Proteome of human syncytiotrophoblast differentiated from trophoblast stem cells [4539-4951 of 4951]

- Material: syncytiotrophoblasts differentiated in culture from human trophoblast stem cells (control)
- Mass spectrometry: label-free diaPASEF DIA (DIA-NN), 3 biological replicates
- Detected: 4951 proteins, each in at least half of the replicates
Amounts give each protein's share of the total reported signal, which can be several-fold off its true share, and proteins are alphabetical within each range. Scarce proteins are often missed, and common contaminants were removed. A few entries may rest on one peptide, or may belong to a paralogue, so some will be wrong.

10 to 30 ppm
- ACOT4 (Peroxisomal succinyl-coenzyme A thioesterase)
- AKAP10 (A-kinase anchor protein 10, mitochondrial)
- AKTIP (AKT-interacting protein)
- ANK1 (Ankyrin-1)
- ANKRD13A (Ankyrin repeat domain-containing protein 13A)
- APTX (Aprataxin)
- ARHGAP45 (Rho GTPase-activating protein 45)
- ASF1A (Histone chaperone ASF1A)
- ATP6V0A2 (V-type proton ATPase 116 kDa subunit a 2)
- B4GALT3 (Beta-1,4-galactosyltransferase 3)
- B4GAT1 (Beta-1,4-glucuronyltransferase 1)
- BAG5 (BAG family molecular chaperone regulator 5)
- C19orf47 (Uncharacterized protein C19orf47)
- CD200 (OX-2 membrane glycoprotein)
- CDK5 (Cyclin-dependent kinase 5)
- CHCHD1 (Small ribosomal subunit protein mS37)
- CHD8 (Chromodomain-helicase-DNA-binding protein 8)
- CNPY4 (Protein canopy homolog 4)
- CUX1 (Homeobox protein cut-like 1)
- CYB561D2 (Transmembrane reductase CYB561D2)
- DCAKD (Dephospho-CoA kinase domain-containing protein)
- DCK (Deoxycytidine kinase)
- DDX10 (Probable ATP-dependent RNA helicase DDX10)
- DGCR8 (Microprocessor complex subunit DGCR8)
- DICER1 (Endoribonuclease Dicer)
- DMAP1 (DNA methyltransferase 1-associated protein 1)
- DOCK5 (Dedicator of cytokinesis protein 5)
- ERCC3 (General transcription and DNA repair factor IIH helicase/translocase subunit XPB)
- ERVMER34-1 (Endogenous retroviral envelope protein HEMO)
- EVA1B (Protein eva-1 homolog B)
- F3 (Tissue factor)
- FARS2 (Phenylalanine--tRNA ligase, mitochondrial)
- FBLN2 (Fibulin-2)
- FBXL12 (F-box/LRR-repeat protein 12)
- FGFR1/FGFR2/FGFR4/… (Fibroblast growth factor receptor 1)
- FKBP14 (Peptidyl-prolyl cis-trans isomerase FKBP14)
- GAD1 (Glutamate decarboxylase 1)
- GEMIN2 (Gem-associated protein 2)
- GFM2 (Ribosome-releasing factor 2, mitochondrial)
- GGCX (Vitamin K-dependent gamma-carboxylase)
- GLE1 (mRNA export factor GLE1)
- GPATCH4 (G patch domain-containing protein 4)
- GSDMD (Gasdermin-D)
- HIKESHI (Protein Hikeshi)
- HMG20B (SWI/SNF-related matrix-associated actin-dependent regulator of chromatin subfamily E member 1-related)
- HMGN2/HMGN3 (Non-histone chromosomal protein HMG-17)
- HNRNPLL (Heterogeneous nuclear ribonucleoprotein L-like)
- HPF1 (Histone PARylation factor 1)
- IL18 (Interleukin-18)
- INTS2 (Integrator complex subunit 2)
- IRF2BP2 (Interferon regulatory factor 2-binding protein 2)
- ISY1 (Pre-mRNA-splicing factor ISY1 homolog)
- ITPKC (Inositol-trisphosphate 3-kinase C)
- JUND (Transcription factor JunD)
- KDELR2 (ER lumen protein-retaining receptor 2)
- KDM3B (Lysine-specific demethylase 3B)
- KIF13B (Kinesin-like protein KIF13B)
- KMO (Kynurenine 3-monooxygenase)
- KNTC1 (Kinetochore-associated protein 1)
- KRI1 (Protein KRI1 homolog)
- KTI12 (Protein KTI12 homolog)
- LARP1B/LARP1 (La-related protein 1B)
- LEMD3 (Inner nuclear membrane protein Man1)
- LENG8 (Leukocyte receptor cluster member 8)
- LEP (Leptin)
- LLGL1 (Lethal(2) giant larvae protein homolog 1)
- LPIN1 (Phosphatidate phosphatase LPIN1)
- LRRFIP2 (Leucine-rich repeat flightless-interacting protein 2)
- MISP3 (Uncharacterized protein MISP3)
- MOCS2 (Molybdopterin synthase sulfur carrier subunit)
- NDN (Necdin)
- NHSL1 (NHS-like protein 1)
- NNT (NAD(P) transhydrogenase, mitochondrial)
- NOTCH1/NOTCH3 (Neurogenic locus notch homolog protein 1)
- NOTCH2NLB/NOTCH2NLC/NOTCH2/… (Notch homolog 2 N-terminal-like protein B)
- NSUN5P2/NSUN5 (Putative methyltransferase NSUN5C)
- NTN1 (Netrin-1)
- NUDCD3 (NudC domain-containing protein 3)
- NUDT1 (Oxidized purine nucleoside triphosphate hydrolase)
- NVL (Nuclear valosin-containing protein-like)
- OBSL1 (Obscurin-like protein 1)
- OLR1 (Oxidized low-density lipoprotein receptor 1)
- OPTN (Optineurin)
- OSTM1 (Osteopetrosis-associated transmembrane protein 1)
- PAAF1 (Proteasomal ATPase-associated factor 1)
- PACC1 (Proton-activated chloride channel)
- PARD3 (Partitioning defective 3 homolog)
- PDP1 ([Pyruvate dehydrogenase [acetyl-transferring]]-phosphatase 1, mitochondrial)
- PDXP (Chronophin)
- PEX5 (Peroxisomal targeting signal 1 receptor)
- PGCKA1 (PDCD10 and GCKIII kinases-associated protein 1)
- PIEZO1 (Piezo-type mechanosensitive ion channel component 1)
- PLCD3 (1-phosphatidylinositol 4,5-bisphosphate phosphodiesterase delta-3)
- PLEKHA5 (Pleckstrin homology domain-containing family A member 5)
- PLXNA3/PLXNA1 (Plexin-A3)
- POLR3E (DNA-directed RNA polymerase III subunit RPC5)
- PROSER1 (Proline and serine-rich protein 1)
- PRPS1L1/PRPS1 (Ribose-phosphate pyrophosphokinase 3)
- PSMD10 (26S proteasome non-ATPase regulatory subunit 10)
- PXDC1 (PX domain-containing protein 1)
- PYGO2 (Pygopus homolog 2)
- RHOU (Rho-related GTP-binding protein RhoU)
- RPL22L1 (Ribosomal protein eL22-like)
- RPP40 (Ribonuclease P protein subunit p40)
- S1PR2 (Sphingosine 1-phosphate receptor 2)
- SCFD2 (Sec1 family domain-containing protein 2)
- SH2B2 (SH2B adapter protein 2)
- SHANK2 (SH3 and multiple ankyrin repeat domains protein 2)
- SHROOM2 (Protein Shroom2)
- SLC23A2 (Solute carrier family 23 member 2)
- SLC25A15 (Mitochondrial ornithine transporter 1)
- SNX30 (Sorting nexin-30)
- SPECC1 (Cytospin-B)
- SREK1 (Splicing regulatory glutamine/lysine-rich protein 1)
- TACO1 (Translational activator of cytochrome c oxidase 1)
- TAF15 (TATA-binding protein-associated factor 2N)
- TBC1D22A (TBC1 domain family member 22A)
- TCF25 (Ribosome quality control complex subunit TCF25)
- TFCP2 (Alpha-globin transcription factor CP2)
- TMPPE (Transmembrane protein with metallophosphoesterase domain)
- TOE1 (Target of EGR1 protein 1)
- TOM1L2 (TOM1-like protein 2)
- TRANK1 (TPR and ankyrin repeat-containing protein 1)
- TRAPPC2/TRAPPC2B (Trafficking protein particle complex subunit 2)
- TRIM21 (E3 ubiquitin-protein ligase TRIM21)
- TRIM56 (E3 ubiquitin-protein ligase TRIM56)
- TRMU (Mitochondrial tRNA-specific 2-thiouridylase 1)
- TRRAP (Transformation/transcription domain-associated protein)
- TSC22D1 (TSC22 domain family protein 1)
- TTC13 (Tetratricopeptide repeat protein 13)
- TTC4 (Tetratricopeptide repeat protein 4)
- TUT1 (Speckle targeted PIP5K1A-regulated poly(A) polymerase)
- UBE2J2 (Ubiquitin-conjugating enzyme E2 J2)
- UBR2 (E3 ubiquitin-protein ligase UBR2)
- USP3 (Ubiquitin carboxyl-terminal hydrolase 3)
- UTP18 (U3 small nucleolar RNA-associated protein 18 homolog)
- VPS37C (Vacuolar protein sorting-associated protein 37C)
- XPO6 (Exportin-6)
- XRN1 (5'-3' exoribonuclease 1)
- YJU2 (Splicing factor YJU2)
- YY1 (Transcriptional repressor protein YY1)
- ZC3H7B (Zinc finger CCCH domain-containing protein 7B)
- ZCCHC3 (Zinc finger CCHC domain-containing protein 3)
- ZNF114 (Zinc finger protein 114)
- ZNF592 (Zinc finger protein 592)
- ZNF687 (Zinc finger protein 687)
- ZSWIM8 (Zinc finger SWIM domain-containing protein 8)

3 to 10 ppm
- AAR2 (Protein AAR2 homolog)
- ABT1 (Activator of basal transcription 1)
- ADAMTS15/ADAMTS1 (A disintegrin and metalloproteinase with thrombospondin motifs 15)
- ADNP (Activity-dependent neuroprotector homeobox protein)
- AEBP2 (Zinc finger protein AEBP2)
- AGO1 (Protein argonaute-1)
- ALDH3A1/ALDH3B1/ALDH3B2/… (Aldehyde dehydrogenase, dimeric NADP-preferring)
- ANKRD27 (Ankyrin repeat domain-containing protein 27)
- AP4B1 (AP-4 complex subunit beta-1)
- AP4S1 (AP-4 complex subunit sigma-1)
- ARHGEF12 (Rho guanine nucleotide exchange factor 12)
- ARK2N (Protein ARK2N)
- ARL4C (ADP-ribosylation factor-like protein 4C)
- ATF6 (Cyclic AMP-dependent transcription factor ATF-6 alpha)
- ATF6B (Cyclic AMP-dependent transcription factor ATF-6 beta)
- ATG13 (Autophagy-related protein 13)
- ATG9B (Autophagy-related protein 9B)
- ATPAF1 (ATP synthase mitochondrial F1 complex assembly factor 1)
- ATRN (Attractin)
- AVL9 (Late secretory pathway protein AVL9 homolog)
- BAG1 (BAG family molecular chaperone regulator 1)
- BANP (Protein BANP)
- BMP1 (Bone morphogenetic protein 1)
- BOD1L1 (Biorientation of chromosomes in cell division protein 1-like 1)
- BORCS5 (BLOC-1-related complex subunit 5)
- BORCS6 (BLOC-1-related complex subunit 6)
- BRD8 (Bromodomain-containing protein 8)
- C12orf57 (Protein C10)
- C15orf40 (UPF0235 protein C15orf40)
- C19orf12 (Protein C19orf12)
- C1orf52 (UPF0690 protein C1orf52)
- C2orf76 (UPF0538 protein C2orf76)
- C5orf22 (UPF0489 protein C5orf22)
- CACTIN (Splicing factor Cactin)
- CALCOCO1 (Calcium-binding and coiled-coil domain-containing protein 1)
- CAPN7 (Calpain-7)
- CCNE2/CCNE1 (G1/S-specific cyclin-E2)
- CCNT2 (Cyclin-T2)
- CDC37L1 (Hsp90 co-chaperone Cdc37-like 1)
- CDC42EP4 (Cdc42 effector protein 4)
- CDK12 (Cyclin-dependent kinase 12)
- CDKAL1 (Threonylcarbamoyladenosine tRNA methylthiotransferase)
- CHCHD7 (Coiled-coil-helix-coiled-coil-helix domain-containing protein 7)
- CHD9/CHD6/CHD8/… (Chromodomain-helicase-DNA-binding protein 9)
- CLCN3/CLCN4/CLCN5 (H(+)/Cl(-) exchange transporter 3)
- CLDN7 (Claudin-7)
- CNNM3 (Metal transporter CNNM3)
- CNOT11 (CCR4-NOT transcription complex subunit 11)
- CNOT6L/CNOT6 (CCR4-NOT transcription complex subunit 6-like)
- COMMD1 (COMM domain-containing protein 1)
- COMMD7 (COMM domain-containing protein 7)
- COQ6 (Ubiquinone biosynthesis monooxygenase COQ6, mitochondrial)
- CRNKL1 (Crooked neck-like protein 1)
- CRYBA1 (Beta-crystallin A3)
- CWC27 (Spliceosome-associated protein CWC27 homolog)
- DAB2IP/RASAL2 (Disabled homolog 2-interacting protein)
- DCP1B (mRNA-decapping enzyme 1B)
- DCUN1D3 (DCN1-like protein 3)
- DDX31 (ATP-dependent DNA helicase DDX31)
- DDX55 (ATP-dependent RNA helicase DDX55)
- DGAT1 (Diacylglycerol O-acyltransferase 1)
- DGKZ (Diacylglycerol kinase zeta)
- DIPK1A (Divergent protein kinase domain 1A)
- DST (Dystonin)
- DYNLL2 (Dynein light chain 2, cytoplasmic)
- DYNLRB1 (Dynein light chain roadblock-type 1)
- DYSF/MYOF (Dysferlin)
- EGFL7 (Epidermal growth factor-like protein 7)
- EIF1AD (Probable RNA-binding protein EIF1AD)
- EIF2AK3 (Eukaryotic translation initiation factor 2-alpha kinase 3)
- ELF1 (ETS-related transcription factor Elf-1)
- EML3 (Echinoderm microtubule-associated protein-like 3)
- EPN3/EPN1 (Epsin-3)
- EPS8 (Epidermal growth factor receptor kinase substrate 8)
- ERBIN (Erbin)
- ESRRG (Estrogen-related receptor gamma)
- ETNK1 (Ethanolamine kinase 1)
- EXPH5 (Exophilin-5)
- FBXL20 (F-box/LRR-repeat protein 20)
- FGD6 (FYVE, RhoGEF and PH domain-containing protein 6)
- FKRP (Ribitol 5-phosphate transferase FKRP)
- FLVCR1 (Choline/ethanolamine transporter FLVCR1)
- FRRS1 (Ferric-chelate reductase 1)
- GINS3 (DNA replication complex GINS protein PSF3)
- GIT2 (ARF GTPase-activating protein GIT2)
- GLCCI1 (Glucocorticoid-induced transcript 1 protein)
- GPCPD1 (Glycerophosphocholine phosphodiesterase GPCPD1)
- GPR180 (Integral membrane protein GPR180)
- GRK2/GRK3 (Beta-adrenergic receptor kinase 1)
- GTF2E1 (General transcription factor IIE subunit 1)
- GTF2H4 (General transcription factor IIH subunit 4)
- GTPBP3 (5-taurinomethyluridine-[tRNA] synthase subunit GTPB3, mitochondrial)
- HAUS5 (HAUS augmin-like complex subunit 5)
- HDAC6 (Protein deacetylase HDAC6)
- HIF1AN (Hypoxia-inducible factor 1-alpha inhibitor)
- HMCES (Abasic site processing protein HMCES)
- HMGN1 (Non-histone chromosomal protein HMG-14)
- HMGN3 (High mobility group nucleosome-binding domain-containing protein 3)
- HRAS/KRAS (GTPase HRas)
- HSPBAP1 (HSPB1-associated protein 1)
- HUS1 (Checkpoint protein HUS1)
- HYCC2 (Hyccin 2)
- IMP3 (U3 small nucleolar ribonucleoprotein protein IMP3)
- INTS4 (Integrator complex subunit 4)
- INTS6 (Integrator complex subunit 6)
- INTS7 (Integrator complex subunit 7)
- IRF2BPL (Probable E3 ubiquitin-protein ligase IRF2BPL)
- ISM2 (Isthmin-2)
- ITFG1 (T-cell immunomodulatory protein)
- KCMF1 (E3 ubiquitin-protein ligase KCMF1)
- KCTD5 (BTB/POZ domain-containing protein KCTD5)
- KIF13A/KIF13B (Kinesin-like protein KIF13A)
- KIF1B (Kinesin-like protein KIF1B)
- KLC4 (Kinesin light chain 4)
- KLHL42 (Kelch-like protein 42)
- LIN37 (Protein lin-37 homolog)
- LIPG (Endothelial lipase)
- LRP8 (Low-density lipoprotein receptor-related protein 8)
- LSM14B (Protein LSM14 homolog B)
- LTV1 (Protein LTV1 homolog)
- MAFF (Transcription factor MafF)
- MAGI1 (Membrane-associated guanylate kinase, WW and PDZ domain-containing protein 1)
- MAP7D2 (MAP7 domain-containing protein 2)
- MAPRE2/MAPRE3 (Microtubule-associated protein RP/EB family member 2)
- MARCKS (Myristoylated alanine-rich C-kinase substrate)
- MAU2 (MAU2 chromatid cohesion factor homolog)
- MBOAT2 (Membrane-bound glycerophospholipid O-acyltransferase 2)
- MED14 (Mediator of RNA polymerase II transcription subunit 14)
- MED24 (Mediator of RNA polymerase II transcription subunit 24)
- MED29 (Mediator of RNA polymerase II transcription subunit 29)
- MEX3C/MEX3B/MEX3D/… (RNA-binding E3 ubiquitin-protein ligase MEX3C)
- MICU2 (Calcium uptake protein 2, mitochondrial)
- MIER1 (Mesoderm induction early response protein 1)
- MINK1 (Misshapen-like kinase 1)
- MLYCD (Malonyl-CoA decarboxylase, mitochondrial)
- MMP19 (Matrix metalloproteinase-19)
- MOCS3 (Adenylyltransferase and sulfurtransferase MOCS3)
- MPV17L2 (Mpv17-like protein 2)
- MTA1 (Metastasis-associated protein MTA1)
- MTMR9 (Myotubularin-related protein 9)
- MTRR (Methionine synthase reductase)
- MYCBP2 (E3 ubiquitin-protein ligase MYCBP2)
- MYH11/MYH14 (Myosin-11)
- NBEAL1 (Neurobeachin-like protein 1)
- NCKIPSD (NCK-interacting protein with SH3 domain)
- NCOR2 (Nuclear receptor corepressor 2)
- NDEL1/NDE1 (Nuclear distribution protein nudE-like 1)
- NDFIP2 (NEDD4 family-interacting protein 2)
- NEDD1 (Protein NEDD1)
- NEDD4L (E3 ubiquitin-protein ligase NEDD4-like)
- NFYB (Nuclear transcription factor Y subunit beta)
- NMT2/NMT1 (Glycylpeptide N-tetradecanoyltransferase 2)
- NOM1 (Nucleolar MIF4G domain-containing protein 1)
- NUDT15 (Nucleotide triphosphate diphosphatase NUDT15)
- NUDT19 (Acyl-coenzyme A diphosphatase NUDT19)
- NUDT3 (Diphosphoinositol polyphosphate phosphohydrolase 1)
- OTUD3 (OTU domain-containing protein 3)
- OXSM (3-oxoacyl-[acyl-carrier-protein] synthase, mitochondrial)
- PALM (Paralemmin-1)
- PDE4C/PDE4D (3',5'-cyclic-AMP phosphodiesterase 4C)
- PEX19 (Peroxisomal biogenesis factor 19)
- PGS1 (CDP-diacylglycerol--glycerol-3-phosphate 3-phosphatidyltransferase, mitochondrial)
- PHACTR4 (Phosphatase and actin regulator 4)
- PIK3CD/PIK3CB (Phosphatidylinositol 4,5-bisphosphate 3-kinase catalytic subunit delta isoform)
- PIK3R4 (Phosphoinositide 3-kinase regulatory subunit 4)
- PIP5K1A/PIPSL (Phosphatidylinositol 4-phosphate 5-kinase type-1 alpha)
- PKN1 (Serine/threonine-protein kinase N1)
- PLA2G12A (Group XIIA secretory phospholipase A2)
- PLD2 (Phospholipase D2)
- PLEKHA1 (Pleckstrin homology domain-containing family A member 1)
- POLR3D (DNA-directed RNA polymerase III subunit RPC4)
- POMGNT1 (Protein O-linked-mannose beta-1,2-N-acetylglucosaminyltransferase 1)
- POP4 (Ribonuclease P protein subunit p29)
- POU2F1 (POU domain, class 2, transcription factor 1)
- POU2F2/POU2F1/POU2F3 (POU domain, class 2, transcription factor 2)
- PPOX (Protoporphyrinogen oxidase)
- PPP1R12C (Protein phosphatase 1 regulatory subunit 12C)
- PPP2R2D (Serine/threonine-protein phosphatase 2A 55 kDa regulatory subunit B delta isoform)
- PPP6R2 (Serine/threonine-protein phosphatase 6 regulatory subunit 2)
- PRDM10 (PR domain zinc finger protein 10)
- PREX1 (Phosphatidylinositol 3,4,5-trisphosphate-dependent Rac exchanger 1 protein)
- PRSS23 (Serine protease 23)
- PTOV1 (Prostate tumor-overexpressed gene 1 protein)
- PTPRT/PTPRM (Receptor-type tyrosine-protein phosphatase T)
- RAB23 (Ras-related protein Rab-23)
- RAB6C/RAB6D (Ras-related protein Rab-6C)
- RABEPK (Rab9 effector protein with kelch motifs)
- RBSN (Rabenosyn-5)
- RGPD1/RGPD2 (RANBP2-like and GRIP domain-containing protein 1)
- RHPN2 (Rhophilin-2)
- RICTOR (Rapamycin-insensitive companion of mTOR)
- RING1 (E3 ubiquitin-protein ligase RING1)
- RIOK1 (Serine/threonine-protein kinase RIO1)
- RIOK2 (Serine/threonine-protein kinase RIO2)
- RNF121 (E3 ubiquitin ligase RNF121)
- RPUSD2 (Pseudouridylate synthase RPUSD2)
- RTN4IP1 (NAD(P)H oxidoreductase RTN4IP1, mitochondrial)
- RXYLT1 (Ribitol-5-phosphate xylosyltransferase 1)
- SAMD4B (Protein Smaug homolog 2)
- SCAF11 (Protein SCAF11)
- SCML2 (Sex comb on midleg-like protein 2)
- SEC14L4 (SEC14-like protein 4)
- SECISBP2L (Selenocysteine insertion sequence-binding protein 2-like)
- SEPTIN10 (Septin-10)
- SGSH (N-sulphoglucosamine sulphohydrolase)
- SH3BP5 (SH3 domain-binding protein 5)
- SH3TC1 (SH3 domain and tetratricopeptide repeat-containing protein 1)
- SIAE (Sialate O-acetylesterase)
- SLC22A5 (Organic cation/carnitine transporter 2)
- SLC25A25 (Mitochondrial adenyl nucleotide antiporter SLC25A25)
- SLC25A46 (Mitochondrial outer membrane protein SLC25A46)
- SLC29A3 (Equilibrative nucleoside transporter 3)
- SLC39A1 (Zinc transporter ZIP1)
- SLC6A15 (Sodium-dependent neutral amino acid transporter B(0)AT2)
- SLC6A8 (Sodium- and chloride-dependent creatine transporter 1)
- SMAD9/SMAD3/SMAD2 (Mothers against decapentaplegic homolog 9)
- SMG9 (Nonsense-mediated mRNA decay factor SMG9)
- SORBS2/SORBS1 (Sorbin and SH3 domain-containing protein 2)
- SOX13 (Transcription factor SOX-13)
- SPAG1 (Sperm-associated antigen 1)
- SPARC (SPARC)
- SPG7 (Mitochondrial inner membrane m-AAA protease component paraplegin)
- SS18 (Protein SSXT)
- STAG1 (Cohesin subunit SA-1)
- STX11 (Syntaxin-11)
- SUN1 (SUN domain-containing protein 1)
- SYT7 (Synaptotagmin-7)
- TAF4 (Transcription initiation factor TFIID subunit 4)
- TAF5 (Transcription initiation factor TFIID subunit 5)
- TANC1 (Protein TANC1)
- TBC1D10B (TBC1 domain family member 10B)
- TBC1D2 (TBC1 domain family member 2A)
- TENM2/TENM3 (Teneurin-2)
- THBS1 (Thrombospondin-1)
- TIMM17B (Mitochondrial import inner membrane translocase subunit Tim17-B)
- TKFC (Triokinase/FMN cyclase)
- TMEM192 (Transmembrane protein 192)
- TMEM259 (Membralin)
- TMEM69 (Transmembrane protein 69)
- TMEM87B (Transmembrane protein 87B)
- TNFRSF10C (Tumor necrosis factor receptor superfamily member 10C)
- TPRN (Taperin)
- TRA2A (Transformer-2 protein homolog alpha)
- TRAFD1 (TRAF-type zinc finger domain-containing protein 1)
- TRIM26 (Tripartite motif-containing protein 26)
- TRIO (Triple functional domain protein)
- TSPYL1 (Testis-specific Y-encoded-like protein 1)
- TSPYL5 (Testis-specific Y-encoded-like protein 5)
- TTI2 (TELO2-interacting protein 2)
- UBAC1 (Ubiquitin-associated domain-containing protein 1)
- UBE2E3/UBE2E2 (Ubiquitin-conjugating enzyme E2 E3)
- URI1 (Unconventional prefoldin RPB5 interactor 1)
- USP43 (Ubiquitin carboxyl-terminal hydrolase 43)
- VEZT (Vezatin)
- WDR45B (WD repeat domain phosphoinositide-interacting protein 3)
- WEE1 (Wee1-like protein kinase)
- ZBED1 (E3 SUMO-protein ligase ZBED1)
- ZBTB8OS (Protein archease)
- ZNF217 (Zinc finger protein 217)
- ZNF609 (Zinc finger protein 609)

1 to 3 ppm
- DVL2/DVL3 (Segment polarity protein dishevelled homolog DVL-2)
- ITPKB/ITPKC (Inositol-trisphosphate 3-kinase B)
- NFAT5 (Nuclear factor of activated T-cells 5)
- PIAS1/PIAS2 (E3 SUMO-protein ligase PIAS1)
- RGPD5 (RANBP2-like and GRIP domain-containing protein 5/6)
- SNX32/SNX6 (Sorting nexin-32)